== Kif13b, Kinesin family member 13B in Mus musculus ==

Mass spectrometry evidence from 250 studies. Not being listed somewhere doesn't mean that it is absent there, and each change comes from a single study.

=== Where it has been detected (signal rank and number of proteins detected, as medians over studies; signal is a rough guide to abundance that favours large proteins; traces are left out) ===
• intestinal epithelial cells	#400 of 7300 (1 study)
• nucleus pulposus	#440 of 4300 (1 study)
• mast cells	#710 of 6600 (1 study)
• distal colon	#750 of 6000 (1 study)
• glomeruli	#1000 of 9700 (1 study)
• forebrain	#920 of 7600 (1 study)
• lung fibroblasts	#920 of 7100 (1 study)
• stomach	#1000 of 7700 (3 studies, 330 to 2300)
• MIN6 cells	#900 of 5600 (2 studies, 260 to 1500)
• liver	#860 of 4800 (44 studies, middle half 570 to 1400)
• proximal colon	#980 of 5900 (1 study)
• pancreas	#940 of 5300 (2 studies, 120 to 1800)
• alveolar type 2 cells	#820 of 3700 (1 study)
• reticulocytes	#600 of 2000 (1 study)
• cortical astrocytes	#1100 of 6500 (1 study)
• N9 microglia	#1100 of 6300 (1 study)
• ML-1 cells	#1200 of 7000 (1 study)
• podocytes	#1100 of 5500 (2 studies, 970 to 1200)
• full-grown oocytes	#970 of 4200 (1 study)
• hepatocytes	#1200 of 6600 (3 studies, 540 to 2900)
• colonic mucus	#590 of 1500 (1 study)
• pancreatic islets	#1200 of 5900 (3 studies, 830 to 1700)
• mini-oocytes	#1200 of 6000 (1 study)
• ileum	#1200 of 6100 (1 study)
• large intestine	#1400 of 7300 (1 study)
• preosteoclasts	#1200 of 5600 (1 study)
• NSC-34 cells	#1300 of 6300 (1 study)
• small intestine	#1300 of 5200 (1 study)
• liver endothelial cells	#1200 of 4100 (1 study)
• spleen	#1500 of 7000 (6 studies, 900 to 3700)
• bone marrow neutrophils	#1200 of 4200 (1 study)
• spermatogonia	#1300 of 4600 (1 study)
• lacrimal gland	#720 of 1500 (1 study)
• cultured microglia	#1600 of 7000 (1 study)
• lineage-negative bone marrow cells	#1200 of 4000 (1 study)
• gonadal adipose tissue	#1600 of 6400 (1 study)
• liver sinusoidal endothelial cells	#1600 of 6500 (1 study)
• testis	#1600 of 6600 (4 studies, 220 to 1900)
• lung	#1500 of 6000 (12 studies, middle half 1300 to 1900)
• CGR8 cells	#1600 of 6000 (1 study)
• bone marrow inflammatory monocytes	#1700 of 6700 (1 study)
• fibroblasts	#1900 of 7900 (1 study)
• aortic arch	#870 of 1700 (1 study)
• subcutaneous white adipose tissue	#1700 of 6100 (1 study)
• bone marrow-derived macrophages	#1300 of 3600 (7 studies, 300 to 2500)
• gonadal white adipocytes	#1900 of 7600 (1 study)
• kidney glomerulus	#2100 of 8800 (1 study)
• glomerular endothelial cells	#1400 of 4000 (1 study)
• skin fibroblasts	#1700 of 5400 (1 study)
• MH22a cells	#1900 of 6300 (1 study)
• sperm	#1600 of 4600 (2 studies, 1400 to 1800)
• colon	#1400 of 3400 (5 studies, 1300 to 2000)
• kidney	#2000 of 6600 (9 studies, middle half 1100 to 2400)
• embryonic stem cells	#1700 of 5000 (13 studies, middle half 1600 to 2100)
• neocortex	#1800 of 5100 (1 study)
• B16 cells	#1900 of 5600 (1 study)
• lung neutrophils	#1600 of 4000 (2 studies, 1200 to 2000)
• lymph node T cells	#2200 of 7000 (1 study)
• induced regulatory T cells	#1600 of 3800 (1 study)
• adipose tissue	#2100 of 6500 (1 study)
• B cells	#2200 of 7000 (2 studies, 880 to 3500)
• brain endothelial cells	#1700 of 4300 (5 studies, 710 to 2000)
• intestine	#2300 of 7600 (3 studies, 1000 to 2800)
• intestinal crypts	#1700 of 4100 (1 study)
• blood progenitor cells	#2500 of 8300 (1 study)
• skin	#2100 of 5400 (2 studies, 1400 to 2700)
• splenic red pulp macrophages	#2300 of 6400 (1 study)
• peritoneal macrophages	#2400 of 6800 (1 study)
• hippocampal neurons	#2500 of 7300 (2 studies, 1400 to 3500)
• bEnd.3 cells	#2200 of 5600 (1 study)
• glomerulus	#2100 of 5300 (2 studies, 1900 to 2400)
• embryo	#2200 of 5700 (1 study)
• gastruloids	#2100 of 5000 (1 study)
• TtT/GF cells	#1300 of 2000 (1 study)
• Hoxb8-derived macrophages	#2000 of 4300 (1 study)
• thoracic aorta	#2700 of 7900 (1 study)
• AML cells	#2300 of 5600 (1 study)
• heart left ventricle	#2200 of 5100 (1 study)
• primary myoblasts	#2400 of 6000 (1 study)
• embryonic fibroblasts	#2500 of 6700 (8 studies, middle half 2200 to 3200)
• Hoxb8-derived neutrophils	#1900 of 3900 (1 study)
• blood myeloid cells	#2400 of 6000 (1 study)
• dentate gyrus	#2200 of 4700 (1 study)
• bone marrow-derived macrophages (Mus musculus with Mycobacterium avium)	#1500 of 2100 (1 study)
• reprogrammed hepatocytes	#2000 of 3800 (1 study)
• head	#2400 of 5800 (1 study)
• bone marrow	#2800 of 7600 (2 studies, 2200 to 3500)
• IMG microglial cells	#2900 of 7700 (2 studies, 2600 to 3100)
• T cells	#2600 of 6100 (1 study)
• small intestine epithelium	#2300 of 4900 (1 study)
• pluripotent stem cells	#2800 of 7000 (1 study)
• microglia	#2500 of 5800 (4 studies, 1700 to 3700)
• heart infarct border zone	#1800 of 2900 (1 study)
• Th2 cells	#2800 of 7200 (2 studies, 2800 to 2900)
• astrocytes	#2700 of 6200 (1 study)
• thymus	#3000 of 8000 (1 study)
• hepatoma cells	#3200 of 8600 (1 study)
• mesangial cells	#2100 of 3500 (1 study)
• heart	#2800 of 5900 (7 studies, 1400 to 3700)
• kidney tubules	#2800 of 6100 (2 studies, 2200 to 3400)
• brain	#3100 of 6600 (13 studies, middle half 2400 to 3900)
• CD4+ T cells	#3200 of 7100 (5 studies, 2200 to 5000)
• right atrium	#2800 of 5500 (1 study)
• LLC cells	#2900 of 5500 (1 study)
• BV-2 cells	#3500 of 8100 (1 study)
• left atrium	#2900 of 5500 (1 study)
• cerebral cortex	#3100 of 5900 (2 studies, 2300 to 3900)
• forepaw	#2400 of 3500 (1 study)
• peritoneal exudate cells	#2800 of 4700 (1 study)
• left ventricle	#2900 of 4900 (1 study)
• forearm bone	#3300 of 6400 (1 study)
• activated B cells	#3600 of 7800 (2 studies)
• femur	#3200 of 6200 (1 study)
• iKras PDAC cells	#3000 of 5100 (1 study)
• pelvis	#3200 of 6100 (1 study)
• CD8+ T cells	#3500 of 7200 (4 studies, 2100 to 4300)
• posterior presomitic mesoderm	#3600 of 7400 (1 study)
• skeletal muscle	#3000 of 5100 (2 studies, 2000 to 4000)
• aorta	#2900 of 4600 (2 studies, 2700 to 3000)
• somites	#3700 of 7500 (1 study)
• bone marrow monocytes	#2800 of 4200 (1 study)
• C2C12 cells	#3700 of 7200 (1 study)
• anterior presomitic mesoderm	#3800 of 7500 (1 study)
• peritoneal mast cells	#3000 of 4700 (1 study)
• calvaria	#2900 of 4600 (1 study)
• striatum	#3700 of 7200 (2 studies, 3700 to 3800)
• embryonic cerebral cortex	#3500 of 6200 (2 studies, 3400 to 3500)
• right ventricle	#3200 of 5100 (1 study)
• thalamus	#4300 of 8800 (1 study)
• mIMCD-3 cells	#3100 of 4700 (1 study)
• spinal cord stem cell cultures	#3200 of 4900 (1 study)
• midbrain	#3300 of 5100 (1 study)
• hematopoietic progenitor cells	#3800 of 6600 (1 study)
• retinal progenitor cells	#3300 of 4700 (1 study)
• cytotoxic T cells	#3900 of 6600 (3 studies, 3900 to 4000)
• LM3 cells	#3700 of 5800 (1 study)
• Th17 cells	#3800 of 6000 (1 study)
• cerebellum	#4000 of 6700 (2 studies, 3300 to 4700)
• cancer-associated fibroblasts	#3700 of 5500 (1 study)
• pancreatic epithelial cells	#3800 of 5400 (1 study)
• hippocampus	#4300 of 6600 (6 studies, 2400 to 5900)
• cortex	#4600 of 6700 (1 study)

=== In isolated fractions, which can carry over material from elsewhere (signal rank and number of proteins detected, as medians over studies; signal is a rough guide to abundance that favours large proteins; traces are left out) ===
• liver, post-nuclear supernatant	#190 of 3800 (1 study)
• liver, extracellular matrix	#520 of 2800 (1 study)
• bone marrow neutrophils, neutrophil extracellular traps	#820 of 4600 (1 study)
• MH-S cells, extracellular vesicles	#870 of 4300 (1 study)
• bone marrow neutrophils, neutrophil extracellular traps (Mus musculus with SFTS virus)	#1200 of 4200 (1 study)
• embryonic stem cells, nucleus	#1200 of 4200 (1 study)
• stem cells, chromatin	#1300 of 4600 (1 study)
• hippocampus, cytosol	#1800 of 7800 (1 study)
• gonadal white adipocytes, culture medium	#1700 of 6900 (1 study)
• liver, nuclear extract	#1700 of 6500 (1 study)
• cerebral cortex, cytosol	#2100 of 8200 (1 study)

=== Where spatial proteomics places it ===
• cytoplasm	liver

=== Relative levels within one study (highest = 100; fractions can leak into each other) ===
• podocytes 100, glomerular endothelial cells 51, mesangial cells 20
• liver 100, kidney 44, brain 21
• cultured microglia 100, BV-2 cells 24, microglia 18
• liver 100, kidney 48, brain 33
• stomach 100, liver 91, large intestine 65, small intestine 63, down to heart 18

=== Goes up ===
• anti-IgM + anti-CD40 (40 h) vs naive, in B cells purified from lymph nodes of adult C57BL/6 mice: 3.1-fold (n=3)
• anti-IgM + anti-CD40 + IL-4 (40 h) vs naive, in B cells purified from lymph nodes of adult C57BL/6 mice: 2.1-fold (n=3)
• anti-IgM + IL-4 (40 h) vs naive, in B cells purified from lymph nodes of adult C57BL/6 mice: 1.8-fold (n=3)
• day 4 neutrophils vs day 0 progenitors, control cells, in neutrophils differentiated from mouse Hoxb8 cells for 4 days vs mouse Hoxb8 cell-derived progenitors, before differentiation: 5.9-fold (n=3)
• ethanol vs untreated, in wild-type cells, in mouse kidney medullary (KM) cells: 3.1-fold (n=3)
• ethanol vs untreated, in Bbs4 knockout cells, in mouse kidney medullary (KM) cells: 6.5-fold (n=3)
• Slc6a6 (TauT) knockout vs wild type, in Lin-negative leukemia stem cells sorted from spleens of leukemic mice: 1.6-fold (n=5)
• 4 weeks vs 1 week of age, in liver of C57BL/6J mice: 1.6-fold (n=10)
• voluntary wheel running vs sedentary, female mice at ZT16, in quadriceps muscle of young mice: 4.2-fold (n=3)

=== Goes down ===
• rapamycin vs no rapamycin, both with anti-IgM + anti-CD40 + IL-4, in primary B cells from mouse lymph nodes, activated in culture: 2.2-fold (n=3)
• CYLD-deficient vs wild-type, day 3 of reprogramming, in mouse embryonic fibroblasts and early iPSC colonies during reprogramming with Yamanaka factors: 1.5-fold (n=3)
• CYLD-deficient vs wild-type, day 4 of reprogramming, in mouse embryonic fibroblasts and early iPSC colonies during reprogramming with Yamanaka factors: 2-fold (n=3)
• 72 h of epiblast-like cell induction vs untreated, in mouse embryonic stem cells (E14TG2a) differentiated towards epiblast-like cells: 1.6-fold (n=4)
• serum/LIF steady state vs 2iL ground state, in mouse E14Tg2a embryonic stem cells: 1.7-fold (n=3)
• CHIR99021 only (PD0325901 withdrawn) for 1 day vs 2iL, in mouse E14Tg2a embryonic stem cells: 1.5-fold (n=3)
• 72 h vs 0 h, in mouse embryonic stem cell-derived gastruloids: 2.2-fold (n=3)
• 96 h vs 0 h, in mouse embryonic stem cell-derived gastruloids: 2.9-fold (n=3)
• 120 h vs 0 h, in mouse embryonic stem cell-derived gastruloids: 2.5-fold (n=3)
• cerulein-induced acute pancreatitis vs sham, in pancreas of mice: 1.8-fold (n=6)
• smooth muscle-specific LRP1 knockout vs wild type, in superior mesenteric artery of 14-week-old mice: quantified only in wild type (n=4)

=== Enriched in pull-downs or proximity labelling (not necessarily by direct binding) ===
• R3 peptide pull-down vs A3 control peptide pull-down, in pull-downs with biotinylated peptides from sciatic nerve axoplasm of mice: 31-fold (n=3)

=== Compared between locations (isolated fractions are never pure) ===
• isolated brain endothelial cells vs full brain tissue, in Mus musculus: 7.8-fold higher (n=4)
• BFP-positive vs reporter-negative cells, in FACS-sorted cells from mouse embryonic stem cell-derived gastruloids: 8.7-fold higher (n=3)
• RFP-positive vs reporter-negative cells, in FACS-sorted cells from mouse embryonic stem cell-derived gastruloids: 3.9-fold higher (n=3)
• kidney vs brain, in Mus musculus: 2-fold higher (n=2)
• kidney vs brain, in Mus musculus: 1.4-fold higher (n=2)
• kidney vs liver, ZT4, in Mus musculus nuclear extract: 2.5-fold lower (n=3)
• kidney vs liver, ZT7, in Mus musculus nuclear extract: 2.5-fold lower (n=3)
• liver vs brain, in Mus musculus: 4.7-fold higher (n=2)
• liver vs brain, in Mus musculus: 3-fold higher (n=2)
• lung vs liver, ZT7, in Mus musculus nuclear extract: 2.1-fold lower (n=3)
• lung vs liver, ZT10, in Mus musculus nuclear extract: 2.2-fold lower (n=3)
• mesangial cells vs endothelial cells, in Mus musculus: 2.3-fold lower (n=5)
• podocytes vs endothelial cells, in Mus musculus: 1.9-fold higher (n=5)
• right atrium vs right ventricle, in heart tissue of mice: 1.6-fold higher (n=3)

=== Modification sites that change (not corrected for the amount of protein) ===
• S1378 phosphorylation (A0A286YCV9): insulin (100 nM, 10 min) vs no insulin, in control cells, in mouse 3T3-L1 adipocytes differentiated in culture: quantified only in control insulin (n=6)
• S1380 phosphorylation (A0A286YCV9): insulin (100 nM, 10 min) vs no insulin, in control cells, in mouse 3T3-L1 adipocytes differentiated in culture: 1.6-fold lower (n=6)
• S1380 phosphorylation (A0A286YCV9): insulin (100 nM, 10 min) vs no insulin, in antimycin A-treated cells, in mouse 3T3-L1 adipocytes differentiated in culture: 1.5-fold lower (n=4)
• S1380 phosphorylation (A0A286YCV9): TNF vs untreated, both unstimulated, in mouse 3T3-L1 adipocytes differentiated in culture: 2-fold lower (n=4)
• S1380 phosphorylation (E9Q4K7): EPO vs untreated, wild-type JAK2, in mouse Ba/F3 pro-B cells expressing JAK2: 2.1-fold lower (n=4)
• S1380 phosphorylation (E9Q4K7): ruxolitinib and EPO vs EPO alone, wild-type JAK2, in mouse Ba/F3 pro-B cells expressing JAK2: 2-fold higher (n=4)
• S1383 phosphorylation (UID95664): 0.1 Gy X-rays vs unirradiated, 0.5 h after irradiation, in mouse IB10 embryonic stem cells: 1.8-fold lower (n=6)
• S1390 phosphorylation (A0A286YCV9): dexamethasone vs untreated, both unstimulated, in mouse 3T3-L1 adipocytes differentiated in culture: 1.6-fold lower (n=4)
• S1390 phosphorylation (A0A286YCV9): TNF vs untreated, both unstimulated, in mouse 3T3-L1 adipocytes differentiated in culture: 1.8-fold lower (n=4)
• S1390 phosphorylation (E9Q4K7): MEK inhibitor vs DMSO, in mouse Ba/F3 pro-B cells expressing JAK2 V617F: quantified only in MEK inhibitor (n=4)
• S1390 phosphorylation (E9Q4K7): 72 h of epiblast-like cell induction vs untreated, in mouse embryonic stem cells (E14TG2a) differentiated towards epiblast-like cells: quantified only in 0 min (n=4)
• S1409 phosphorylation (A0A286YCV9): TNF vs untreated, both unstimulated, in mouse 3T3-L1 adipocytes differentiated in culture: 1.9-fold lower (n=4)
• S1432 phosphorylation (E9Q4K7): etoposide (0.5 µM, 4 h) vs untreated, in mouse embryonic stem cells grown in SILAC medium: 1.8-fold lower (n=2)
• S1512 phosphorylation (A0A286YCV9): insulin (100 nM, 10 min) vs no insulin, in control cells, in mouse 3T3-L1 adipocytes differentiated in culture: quantified only in control insulin (n=6)
• S1512 phosphorylation (A0A286YCV9): insulin (100 nM, 10 min) vs no insulin, in MPQ-treated cells, in mouse 3T3-L1 adipocytes differentiated in culture: quantified only in MPQ insulin (n=4)
• S1512 phosphorylation (A0A286YCV9): chronic insulin vs untreated, both insulin-stimulated, in mouse 3T3-L1 adipocytes differentiated in culture: 2.9-fold lower (n=4)
• S1512 phosphorylation (A0A286YCV9): dexamethasone vs untreated, both insulin-stimulated, in mouse 3T3-L1 adipocytes differentiated in culture: 1.8-fold lower (n=4); this study has 2 more such comparisons
• S1512 phosphorylation (A0A286YCV9): 4OHT induction of cRAF-ErT2 (2 h) vs non-induced, both with DMSO, in Erk1-knockout, Erk2-null mouse embryonic stem cells expressing analogue-sensitive Erk2 Q103A and inducible cRAF-ErT2: 1.3-fold higher (n=3)
• S1658 phosphorylation (A0A286YCV9): dexamethasone vs untreated, both unstimulated, in mouse 3T3-L1 adipocytes differentiated in culture: 1.8-fold lower (n=4)
• S1705 phosphorylation (E9Q4K7): 72 h of epiblast-like cell induction vs untreated, in mouse embryonic stem cells (E14TG2a) differentiated towards epiblast-like cells: 3.3-fold lower (n=4)
• S1794 and/or S1795 phosphorylation (E9Q4K7): BCNU and auranofin (2 h) vs untreated, both stimulated with insulin, in 3T3-L1 adipocytes differentiated in culture from fibroblasts: 1.5-fold higher (n=4)
• S1794 and/or S1795 phosphorylation (E9Q4K7): insulin stimulation vs no insulin, both untreated, in 3T3-L1 adipocytes differentiated in culture from fibroblasts: 2-fold lower (n=4)
• S1794 and/or S1795 phosphorylation (E9Q4K7): 72 h of epiblast-like cell induction vs untreated, in mouse embryonic stem cells (E14TG2a) differentiated towards epiblast-like cells: 3.8-fold lower (n=4)
• S1798 phosphorylation (A0A286YCV9): insulin (100 nM, 10 min) vs no insulin, in control cells, in mouse 3T3-L1 adipocytes differentiated in culture: 1.6-fold lower (n=6)
• S1798 phosphorylation (A0A286YCV9): insulin (100 nM, 10 min) vs no insulin, in chronic insulin-treated cells, in mouse 3T3-L1 adipocytes differentiated in culture: 2.1-fold lower (n=4)
• S1798 phosphorylation (A0A286YCV9): insulin (100 nM, 10 min) vs no insulin, in dexamethasone-treated cells, in mouse 3T3-L1 adipocytes differentiated in culture: 2.1-fold lower (n=4)
• S1798 phosphorylation (A0A286YCV9): insulin (100 nM, 10 min) vs no insulin, in TNF-treated cells, in mouse 3T3-L1 adipocytes differentiated in culture: 2.2-fold lower (n=4); this study has 4 more such comparisons
• S1798 phosphorylation (A0A286YCV9): 450 mOsm/l medium vs 350 mOsm/l control, both at 37 °C, in quiescent primary lung fibroblasts from mice, grown to confluence in culture: 1.4-fold higher (n=2)
• S1799 phosphorylation (A0A286YCV9): insulin (100 nM, 10 min) vs no insulin, in chronic insulin-treated cells, in mouse 3T3-L1 adipocytes differentiated in culture: 2.4-fold lower (n=4)
• S1799 phosphorylation (A0A286YCV9): insulin (100 nM, 10 min) vs no insulin, in TNF-treated cells, in mouse 3T3-L1 adipocytes differentiated in culture: 1.9-fold lower (n=4)
• S1799 phosphorylation (A0A286YCV9): chronic insulin vs untreated, both insulin-stimulated, in mouse 3T3-L1 adipocytes differentiated in culture: 1.9-fold lower (n=4)
• S1814 phosphorylation (E9Q4K7): 72 h of epiblast-like cell induction vs untreated, in mouse embryonic stem cells (E14TG2a) differentiated towards epiblast-like cells: 8.5-fold lower (n=4)
• S1814 phosphorylation (E9Q4K7): etoposide (0.5 µM, 4 h) vs untreated, in mouse embryonic stem cells grown in SILAC medium: 1.6-fold higher (n=2)
• T1653 phosphorylation (E9Q4K7): 72 h of epiblast-like cell induction vs untreated, in mouse embryonic stem cells (E14TG2a) differentiated towards epiblast-like cells: 5.2-fold lower (n=4)
• T1810 phosphorylation (E9Q4K7): 72 h of epiblast-like cell induction vs untreated, in mouse embryonic stem cells (E14TG2a) differentiated towards epiblast-like cells: 6.8-fold lower (n=4)
• T1820 phosphorylation (A0A286YCV9): insulin (100 nM, 10 min) vs no insulin, in control cells, in mouse 3T3-L1 adipocytes differentiated in culture: 1.8-fold lower (n=6)
• Y1450 phosphorylation (A0A286YCV9): insulin (100 nM, 10 min) vs no insulin, in control cells, in mouse 3T3-L1 adipocytes differentiated in culture: 5.5-fold higher (n=6)
• Y1450 phosphorylation (A0A286YCV9): chronic insulin vs untreated, both insulin-stimulated, in mouse 3T3-L1 adipocytes differentiated in culture: 3.2-fold lower (n=4)
• Y1450 phosphorylation (A0A286YCV9): dexamethasone vs untreated, both insulin-stimulated, in mouse 3T3-L1 adipocytes differentiated in culture: 4.1-fold lower (n=4)